**Calpain-1 catalytic subunit (CAPN1) in Homo sapiens (entries 1 to 248 of 1243)**

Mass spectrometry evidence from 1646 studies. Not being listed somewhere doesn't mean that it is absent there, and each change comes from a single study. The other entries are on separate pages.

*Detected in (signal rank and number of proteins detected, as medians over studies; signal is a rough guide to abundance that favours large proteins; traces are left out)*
- NCI-H292 cells | #52 of 2000 (1 study)
- organotypic epidermis | #99 of 6700 (1 study)
- Panc 10.05 cells | #95 of 5500 (1 study)
- low-grade serous ovarian cancer cells | #75 of 3400 (1 study)
- H292 cells | #55 of 1700 (1 study)
- blood platelets | #72 of 2600 (4 studies, 64 to 120)
- osteoblasts | #130 of 7100 (1 study)
- infected red blood cells (Plasmodium falciparum with Homo sapiens) | #69 of 1900 (1 study)
- MDA-MB-468 cells | #130 of 5600 (5 studies, 93 to 540)
- LS1034 cells | #160 of 7900 (1 study)
- platelets | #100 of 3100 (7 studies, 78 to 120)
- limbal epithelial stem cells | #120 of 4100 (1 study)
- BT-474 cells | #150 of 5800 (4 studies, 75 to 550)
- pancreatic cancer cell lines | #120 of 3500 (1 study)
- kidney tubular epithelial cells | #190 of 9200 (1 study)
- air-liquid interface bronchial epithelial cultures (Homo sapiens with Rhinovirus C) | #96 of 1900 (1 study)
- intestinal epithelial cell monolayers | #170 of 5500 (1 study)
- LS180 cells | #240 of 11000 (1 study)
- esophageal epithelium | #120 of 2500 (1 study)
- ocular surface | #93 of 1600 (1 study)
- HFFF-TERT fibroblasts (Homo sapiens with human cytomegalovirus) | #180 of 5800 (1 study)
- placenta barrier model | #200 of 7000 (1 study)
- SNU-C5 cells (Homo sapiens with Escherichia coli) | #230 of 9100 (1 study)
- endothelial cells | #170 of 4300 (1 study)
- Tig120 fibroblasts | #160 of 3500 (1 study)
- AsPC-1 cells | #170 of 4000 (3 studies, 130 to 260)
- SNU-C5 cells | #240 of 8000 (1 study)
- peripheral blood mononuclear cells | #210 of 5900 (5 studies, 120 to 370)
- urothelial cells | #240 of 7500 (1 study)
- MRC-5 cells (Homo sapiens with Simian adenovirus Y25 with Severe acute respiratory syndrome coronavirus 2) | #220 of 5900 (1 study)
- sweat | #88 of 920 (2 studies, 83 to 93)
- enteroids | #230 of 6300 (1 study)
- GP2d cells | #230 of 6200 (1 study)
- BxPC-3 cells | #170 of 3300 (3 studies, 170 to 260)
- A549-hACE2 cells | #240 of 6700 (1 study)
- urothelial cells (Homo sapiens with BK polyomavirus) | #260 of 7500 (1 study)
- SCaBER cells | #220 of 5400 (1 study)
- honeycomb cyst airway | #180 of 3500 (1 study)
- uterine fluid | #150 of 2400 (1 study)
- A549-hACE2 cells (Homo sapiens with Severe acute respiratory syndrome coronavirus 2) | #260 of 6700 (1 study)
- SW1463 cells | #290 of 8600 (1 study)
- lung adenocarcinoma cells | #240 of 5600 (3 studies, 180 to 520)
- mitral valve | #170 of 3000 (1 study)
- RERF-LC-KJ cells | #180 of 3300 (1 study)
- low-density neutrophils | #190 of 3200 (1 study)
- bladder cancer cell lines | #230 of 4900 (1 study)
- skin mast cells | #180 of 2900 (1 study)
- internal thoracic artery endothelial cells | #180 of 3000 (1 study)
- intracranial artery | #68 of 420 (1 study)
- reticulocytes | #110 of 1200 (1 study)
- PEO1 cells | #260 of 6300 (1 study)
- SiHa cells (Homo sapiens with Human papillomavirus type 16) | #210 of 3900 (1 study)
- tear fluid | #150 of 2100 (8 studies, middle half 120 to 230)
- AGS cells | #240 of 5300 (3 studies, 240 to 280)
- gastric tumor tissue | #130 of 1500 (1 study)
- mammary epithelial and breast cancer cell lines | #220 of 4300 (1 study)
- patient-derived tumoroids | #280 of 6600 (1 study)
- NCI-H1568 cells | #290 of 7200 (1 study)
- skin dermal-epidermal junction | #100 of 920 (1 study)
- red blood cells | #76 of 490 (9 studies, middle half 66 to 160)
- LX-2 cells | #300 of 7300 (2 studies, 240 to 340)
- CD4+CCR6+ T cells | #240 of 5000 (1 study)
- lentoid bodies | #320 of 8700 (1 study)
- nasal epithelium ALI culture | #230 of 4300 (1 study)
- ovarian carcinoma | #230 of 4400 (1 study)
- perirhinal cortex | #240 of 4900 (1 study)
- nasal epithelium ALI culture (Homo sapiens with Severe acute respiratory syndrome coronavirus 2) | #230 of 4300 (1 study)
- colon goblet cells | #290 of 6800 (1 study)
- pancreatic tumor epithelium | #200 of 3200 (1 study)
- adipose tissue mast cells | #200 of 3000 (1 study)
- mature monocyte-derived dendritic cells (Homo sapiens with human herpesvirus 1) | #220 of 3800 (1 study)
- CD8+ T cell clones | #190 of 2800 (1 study)
- pancreatic ductal adenocarcinoma cells | #140 of 1400 (1 study)
- AML blasts | #280 of 5800 (2 studies, 260 to 290)
- thrombus | #150 of 1800 (2 studies, 130 to 180)
- OVCAR-3 cells | #320 of 7300 (3 studies, 280 to 610)
- skin epidermis | #57 of 240 (1 study)
- vagina (microbial community with Homo sapiens) | #85 of 520 (1 study)
- mature monocyte-derived dendritic cells | #230 of 3800 (1 study)
- pleura | #280 of 5500 (1 study)
- epidermis | #140 of 1400 (6 studies, 96 to 210)
- PL45 cells | #190 of 2500 (1 study)
- esophagus | #200 of 2800 (6 studies, 72 to 400)
- peripheral blood leukemia cells | #290 of 5600 (3 studies, 290 to 440)
- small airway | #200 of 2600 (1 study)
- mesangial cells | #320 of 6800 (1 study)
- CaOV3 cells | #270 of 5000 (1 study)
- jejunal enteroids | #320 of 6700 (1 study)
- synovial membrane | #320 of 7000 (1 study)
- NIH:OVCAR-3 cells | #270 of 4900 (1 study)
- CA1 region of hippocampus | #290 of 5300 (1 study)
- ovarian tumor | #340 of 7300 (3 studies, 340 to 470)
- synovial fibroblasts | #310 of 6000 (1 study)
- macrophages | #240 of 3600 (2 studies, 210 to 280)
- blood neutrophils | #240 of 3500 (10 studies, middle half 160 to 320)
- HCCLM3 cells | #310 of 5800 (1 study)
- entorhinal cortex | #280 of 4800 (1 study)
- urinary bladder | #230 of 3100 (2 studies, 170 to 280)
- BT-20 cells | #320 of 6000 (2 studies)
- kidney tubulointerstitium | #340 of 6800 (1 study)
- brain microvascular endothelial cells | #290 of 4900 (5 studies, 280 to 690)
- luminal progenitor cells | #320 of 5800 (1 study)
- TEX cells | #340 of 6800 (1 study)
- gastric tumor stroma | #160 of 1500 (1 study)
- thyroid gland | #260 of 4000 (3 studies, 200 to 450)
- gastric tumor tissue immune cells | #170 of 1600 (1 study)
- gingival fibroblasts (Homo sapiens with Human alphaherpesvirus 1) | #300 of 5200 (1 study)
- SCC13 cells | #280 of 4400 (1 study)
- MCF7 and T47D cells | #360 of 7400 (1 study)
- jejunal mucosa | #340 of 6400 (1 study)
- metastatic pancreatic ductal adenocarcinoma tumor | #350 of 7000 (1 study)
- urothelial tumor cells | #260 of 3700 (1 study)
- pancreatic tumor | #300 of 5100 (4 studies, 220 to 410)
- SW1990 cells | #360 of 7000 (1 study)
- stratum corneum | #250 of 3500 (1 study)
- monocyte-derived mature dendritic cells (Homo sapiens with Human alphaherpesvirus 1) | #270 of 3900 (1 study)
- upper respiratory tract swabs (Homo sapiens with Severe acute respiratory syndrome coronavirus 2) | #150 of 1200 (1 study)
- stem cell-derived cardiomyocyte aggregates | #270 of 4000 (1 study)
- Calu-3 cells (Homo sapiens with Severe acute respiratory syndrome coronavirus 2) | #370 of 7400 (4 studies, 330 to 500)
- olfactory neuroepithelial cells | #230 of 2900 (1 study)
- epidermis of skin equivalent | #260 of 3700 (1 study)
- melanoma | #370 of 7300 (3 studies, 310 to 640)
- keratinocytes | #280 of 4100 (6 studies, 190 to 470)
- liver sinusoidal endothelial cells | #360 of 6800 (1 study)
- blood | #140 of 950 (3 studies, 33 to 210)
- bone marrow mesenchymal stem cells | #280 of 4000 (3 studies, 270 to 890)
- giant cell tumor of bone cells | #370 of 7000 (1 study)
- skin fibroblasts | #280 of 3900 (10 studies, middle half 240 to 340)
- monocyte-derived mature dendritic cells | #280 of 3900 (1 study)
- HT-29 cells | #380 of 7100 (6 studies, 180 to 670)
- pancreatic ductal adenocarcinoma xenograft (Homo sapiens with Mus musculus) | #240 of 2800 (1 study)
- HBEC3-KT cells | #310 of 4600 (1 study)
- colorectal tumor | #290 of 4000 (5 studies, 250 to 710)
- epithelium overlying fibroblastic foci | #230 of 2500 (1 study)
- bone marrow stromal stem cells | #280 of 3700 (1 study)
- TT cells | #410 of 8100 (1 study)
- skin organoid epidermis | #380 of 7100 (1 study)
- iris | #240 of 2800 (1 study)
- choroid plexus organoids | #370 of 6300 (1 study)
- HPAF-II cells | #240 of 2700 (3 studies, 210 to 250)
- colon | #310 of 4300 (9 studies, middle half 260 to 370)
- colon mucosa | #290 of 3700 (4 studies, 250 to 400)
- CHP-212 cells | #200 of 1900 (1 study)
- memory T cells | #350 of 5500 (1 study)
- pancreatic duct-like organoids | #340 of 5200 (2 studies, 230 to 440)
- NALM-6 cells | #430 of 8100 (1 study)
- urothelial tumoroids | #290 of 3800 (1 study)
- HPAC cells | #230 of 2400 (3 studies, 150 to 310)
- SET-2 cells | #370 of 5900 (1 study)
- neutrophils | #270 of 3100 (4 studies, 140 to 340)
- intermediate monocytes | #310 of 4100 (1 study)
- monocyte-derived mature dendritic cells (Homo sapiens with Human alphaherpesvirus 2) | #300 of 3900 (1 study)
- medulloblastoma tumor | #440 of 8300 (1 study)
- LS174T cells | #330 of 4700 (2 studies, 260 to 400)
- tubulointerstitium | #170 of 1300 (1 study)
- pancreatic β-like cell spheroids | #240 of 2400 (1 study)
- dental pulp stem cells | #320 of 4400 (1 study)
- CHLA-266 cells | #260 of 2700 (1 study)
- HFFF-TERT fibroblasts (Homo sapiens with Human betaherpesvirus 5) | #410 of 7000 (2 studies, 380 to 440)
- hepatic stellate cells | #390 of 6400 (1 study)
- endometrium | #310 of 4000 (1 study)
- olfactory mucosa | #280 of 3300 (1 study)
- NCI-H838 cells | #280 of 3100 (1 study)
- OE19 cells | #280 of 3200 (1 study)
- A549 cells (Homo sapiens with Simian adenovirus Y25 with Severe acute respiratory syndrome coronavirus 2) | #400 of 6400 (1 study)
- ABC-1 cells | #290 of 3300 (1 study)
- naive B cells | #290 of 3300 (2 studies, 190 to 390)
- cancer-associated fibroblasts | #420 of 6700 (2 studies, 310 to 530)
- bronchial epithelial cells (Homo sapiens with Severe acute respiratory syndrome-related coronavirus) | #380 of 5400 (1 study)
- medulloblastoma | #450 of 7700 (2 studies, 420 to 480)
- exocrine pancreas parenchyma | #260 of 2500 (1 study)
- gingival crevicular fluid (Homo sapiens with microbial community) | #260 of 2500 (1 study)
- rectal cancer | #330 of 4000 (1 study)
- SQ20B cells | #300 of 3200 (1 study)
- bone marrow reticulocytes | #220 of 1700 (1 study)
- H441 cells | #450 of 7600 (3 studies, 260 to 1100)
- leukocytes | #160 of 880 (1 study)
- CD34+ hematopoietic stem/progenitor cells | #440 of 7000 (1 study)
- bronchial epithelial cells (Homo sapiens with Severe acute respiratory syndrome coronavirus 2) | #380 of 5400 (1 study)
- cervical squamous cell carcinoma cells | #420 of 6300 (1 study)
- SU.86.86 cells | #470 of 7900 (1 study)
- monocytes (Homo sapiens with Zika virus) | #280 of 2800 (1 study)
- DLD-1 cells | #330 of 3800 (9 studies, middle half 310 to 390)
- JSQ-3 cells | #300 of 3300 (1 study)
- Calu-3 cells | #460 of 7400 (2 studies, 410 to 510)
- BJ-5ta cells | #430 of 6400 (1 study)
- N/TERT keratinocytes | #370 of 4700 (1 study)
- Capan-2 cells | #260 of 2400 (3 studies, 170 to 270)
- breast tumor | #310 of 3200 (9 studies, middle half 240 to 360)
- GAMG cells | #450 of 7000 (2 studies, 280 to 630)
- pancreatic islets | #370 of 4700 (3 studies, 250 to 600)
- pancreatic neuroendocrine neoplasm | #460 of 7000 (1 study)
- OE33 cells | #370 of 4600 (2 studies, 210 to 530)
- prostate | #280 of 2500 (4 studies, 220 to 430)
- colorectal cancer organoids | #370 of 4600 (4 studies, 260 to 490)
- kidney tubules | #390 of 5000 (1 study)
- bone marrow stromal cells | #290 of 2800 (2 studies, 250 to 330)
- KG-1a cells | #430 of 6000 (1 study)
- CD34+ bone marrow cells | #360 of 4100 (1 study)
- naive T cells | #420 of 5400 (1 study)
- transplanted colon organoids | #390 of 4700 (1 study)
- MCF7 cells | #370 of 4200 (37 studies, middle half 260 to 510)
- pericytes | #460 of 6500 (1 study)
- tear fluid and conjunctival cells | #190 of 1100 (1 study)
- fibroblasts (Homo sapiens with human cytomegalovirus) | #470 of 6600 (1 study)
- oral squamous cell carcinoma | #390 of 4600 (1 study)
- cultured breast cell line | #490 of 6900 (1 study)
- dermal lymphatic endothelial cells | #400 of 4600 (1 study)
- skin tumor | #470 of 6500 (1 study)
- iPSC-derived astrocytes (Homo sapiens with JC polyomavirus) | #510 of 7600 (1 study)
- peripheral blood AML blasts | #440 of 5500 (1 study)
- skin | #260 of 1900 (14 studies, middle half 230 to 320)
- cholangiocytes | #510 of 7500 (1 study)
- NT2-D1 cells | #410 of 4800 (1 study)
- D283 Med cells | #580 of 9600 (1 study)
- ileum | #350 of 3500 (1 study)
- HFFF2 cells | #480 of 6700 (1 study)
- bronchial epithelial cells | #360 of 3700 (3 studies, 170 to 540)
- OV81.2 cells | #500 of 7200 (1 study)
- occipital artery | #380 of 4200 (1 study)
- peripheral blood leukocytes | #380 of 4100 (1 study)
- epidermal keratinocytes | #320 of 2900 (3 studies, 150 to 670)
- pelvis | #440 of 5400 (1 study)
- lung tumor | #420 of 4700 (5 studies, 150 to 600)
- exocrine pancreas | #460 of 5800 (2 studies, 330 to 590)
- astrocytes | #380 of 4000 (3 studies, 360 to 650)
- HFFF-TERT fibroblasts | #500 of 6900 (2 studies, 470 to 530)
- alveoli | #230 of 1400 (1 study)
- KM12C cells | #500 of 6800 (1 study)
- pancreas | #360 of 3600 (6 studies, 160 to 510)
- monocytes | #330 of 2900 (4 studies, 280 to 370)
- HUVEC | #470 of 6000 (7 studies, 250 to 760)
- PC-3 cells | #470 of 5800 (10 studies, middle half 410 to 570)
- intestinal organoid monolayers (Homo sapiens with microbial community) | #490 of 6300 (1 study)
- skull | #400 of 4200 (2 studies, 360 to 440)
- MelJuSo cells | #440 of 5000 (2 studies, 120 to 760)
- RMG-1 cells | #310 of 2500 (1 study)
- circulating osteoprogenitor cells | #330 of 2900 (1 study)
- chronic lymphocytic leukemia cells | #380 of 3800 (3 studies, 220 to 440)
- bile | #280 of 2000 (2 studies, 270 to 290)
- stem cell-derived cerebral organoids | #470 of 5600 (1 study)
- CD8+ T cells | #320 of 2600 (3 studies, 280 to 980)
- SUM159PT cells | #480 of 5600 (5 studies, 300 to 1100)
- bile duct | #330 of 2800 (2 studies, 260 to 410)
- temporal artery | #410 of 4200 (1 study)
- meninges | #340 of 2800 (2 studies, 250 to 420)
- gingival crevicular fluid | #190 of 880 (1 study)
- breast | #300 of 2300 (6 studies, 280 to 540)